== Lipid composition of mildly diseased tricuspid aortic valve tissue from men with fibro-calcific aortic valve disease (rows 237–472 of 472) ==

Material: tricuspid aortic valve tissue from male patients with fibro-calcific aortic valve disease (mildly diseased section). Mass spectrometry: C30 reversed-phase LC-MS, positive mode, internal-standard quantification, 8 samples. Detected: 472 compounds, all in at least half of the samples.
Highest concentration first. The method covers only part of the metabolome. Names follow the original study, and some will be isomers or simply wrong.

PI 16:0_18:2; GM3 18:1;O2/16:0; PC 16:1_16:1; PC 17:0_18:1; Cer 18:2;O2/24:0; TG 42:2; PC 16:1_18:2; PC P-16:0_22:4; PE P-16:0_20:5; TG 45:1; LPC O-16:0; DG 34:3; TG 44:3; LPC 20:4.
TG 45:0; Hex1Cer 38:1;O2; TG 60:8; TG 55:7; SM 43:3;O2; PC 15:0_18:2; TG 40:0; SM 39:2;O2; SM 44:1;O2; Hex1Cer 36:1;O2; TG 46:4; PC 18:1_20:1; PI 18:0_22:5; LPE 16:0.
LPE 20:4; PE P-18:0_16:0; LPE 18:1; TG 40:1; PG 16:0_18:1; PE P-16:0_16:0; GM3 18:1;O2/18:0; TG 53:6; SM 42:2;O3; DG 18:0_22:5; PI 18:0_22:4; TG 57:6; SM 32:0;O2; LPC 17:0.
PE 18:1_20:1; TG 51:5; PE 16:0_16:0; TG 60:7; LPC P-16:0; SM 37:2;O2; DG 16:0_16:0; PI 18:0_22:6; PE P-20:0_22:5; Cer 18:1;O/20:0; PS 16:0_18:0; Cer 18:2;O2/22:0; GM3 40:1;O2; SM 35:2;O2.
Cer 18:1;O/18:0; CL 72:6; LPC P-18:0; Cer 18:0;O/24:0; Hex2Cer 18:1;O2/24:2; TG 45:2; PE 16:0_20:3; PC 16:1_20:4; Cer 18:1;O2/20:0; SM 32:2;O2; SM 35:0;O2; PE 16:0_18:0; PE 18:1_20:0; PI 17:0_20:4.
TG 47:3; Cer 16:1;O2/24:1; SM 36:3;O2; DG 16:0_18:0; TG 57:7; PC 20:4_20:4; Cer 18:0;O/24:1; Cer 18:1;O/23:0; PG 18:1_20:4; GM3 41:1;O2; TG 43:0; LPC O-18:0; PE P-18:0_20:3; PC 16:0_17:1.
SM 40:1;O3; LPC 20:3; DG 32:1; TG 43:1; TG 38:0; DG 18:1_20:1; Cer 17:1;O2/24:1; Cer 18:2;O2/16:0; PG 18:1_22:6; Cer 16:1;O2/24:0; LPC 16:1; Hex2Cer 18:2;O2/16:0; Cer 16:1;O2/22:0; SM 34:0;O3.
Cer 18:0;O/22:0; PI 16:0_16:0; SM 44:4;O2; TG 40:2; PE P-20:0_22:6; PE 18:1_22:1; Cer 19:1;O2/24:0; PE 18:2_20:4; PG 18:1_22:5; Cer 18:1;O2/26:1; CL 74:10; Hex2Cer 18:1;O2/18:0; TG 60:9; PE 18:0_20:1.
SM 50:2;O3; TG 52:8; TG 36:0; Cer 19:1;O2/24:1; Cer 18:0;O2/24:0; PI 16:0_16:1; LPE 18:2; DG 36:5; TG 62:9; TG 50:7; SM 31:1;O2; GM3 38:1;O2; GM3 40:2;O2; LPE 22:6.
SM 52:2;O3; LPC 14:0; Hex2Cer 18:1;O2/20:0; PE O-20:0_20:4; Cer 39:1;O2; SM 33:0;O2; DG 17:0_20:4; SM 34:2;O3; PG 18:1_22:4; PC 20:3_20:4; PI 16:0_22:6; LPC 22:6; PG 18:2_22:6; Cer 18:0;O2/22:0.
Cer 18:1;O2/26:0; Cer 18:2;O2/23:0; TG 44:4; CL 70:7; Cer 18:2;O2/18:0; Hex2Cer 18:2;O2/22:0; SM 33:2;O2; TG 41:0; Cer 18:2;O2/24:2; TG 34:0; SM 36:1;O3; DG 33:1; LPE 22:4; Cer 18:0;O2/16:0.
LPC 20:1; Cer 33:1;O2; Cer 18:1;O2/25:1; Cer 18:2;O2/20:0; Cer 44:3;O2; PE 18:1_24:0; SM 42:1;O4; SM 42:3;O3; PE 18:0_20:2; Cer 19:1;O2/22:0; Cer 35:1;O2; GM3 36:2;O2; SM 36:2;O3; Hex1Cer 18:1;O2/25:0.
TG 59:7; Cer 18:0;O2/18:0; LPC 20:2; PE 18:1_24:1; Cer 17:0;O/24:0; Cer 19:0;O/24:0; TG 57:9; SM 32:1;O3; Cer 18:0;O/20:0; PE 18:2_20:0; Cer 18:0;O3/24:1; TG 41:1; Cer 18:1;O2/19:0; LPI 18:0.
SM 52:3;O3; Cer 18:0;O2/23:0; Cer 18:0;O3/24:0; LPC 20:0; PI 17:0_18:2; SM 33:1;O3; GM3 44:2;O2; GM3 38:2;O2; SM 54:2;O3; Hex3Cer 32:1;O2; GM3 40:0;O2; LPS 18:0; PE 16:0_20:5; GM3 44:1;O2.
Cer 18:1;O/26:1; Hex1Cer 19:1;O2/24:0; LPC 22:5; Cer 18:0;O2/20:0; GM3 39:1;O2; LPC O-20:0; GM3 34:2;O2; GM3 34:0;O2; Cer 20:0;O/22:0; PG 20:4_20:4; Cer 18:1;O2/22:2; Cer 18:0;O/16:0; PI 20:4_20:4; SM 34:3;O2.
Cer 18:0;O3/22:0; Cer 18:0;O/23:0; LPC 22:4; Cer 17:1;O2/20:0; Cer 18:0;O3/23:0; LPC 17:1; LPC 24:1; Hex1Cer 33:1;O2; Hex1Cer 32:1;O2; GM3 36:0;O2; SM 30:0;O2; LPS 18:1; SM 34:0;O4; SM 35:1;O3.
Cer 17:0;O3/24:1; Cer 18:0;O3/24:0;O; SM 28:1;O2; Cer 17:0;O3/24:0; SM 34:1;O4; Cer 16:1;O2/24:2; LPI 20:4; Cer 18:0;O4/24:0; LPI 18:1; Cer 18:2;O2/14:0; SM 32:0;O3; LPS 20:4.